Ifi205b – Interferon-activable protein 205-B in Mus musculus

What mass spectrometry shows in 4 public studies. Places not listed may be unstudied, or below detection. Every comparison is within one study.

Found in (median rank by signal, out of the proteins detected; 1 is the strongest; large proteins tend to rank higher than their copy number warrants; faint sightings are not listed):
• peritoneal macrophages — #1100 of 6800 (1 study)
• preosteoclasts — #1100 of 5600 (1 study)
• splenic red pulp macrophages — #2200 of 6400 (1 study)
• peritoneal exudate cells — #2100 of 4700 (1 study)

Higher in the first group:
• bone marrow-derived macrophages from C57BL/6 mice differentiated in culture with M-CSF; PGN4.9 nanoadjuvant vs no nanoadjuvant, in IL-4-polarised macrophages: 2.1× (n=3)

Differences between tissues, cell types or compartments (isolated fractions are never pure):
• Mus musculus; sorted mast cells vs total peritoneal exudate cells: 2.1× lower (n=6)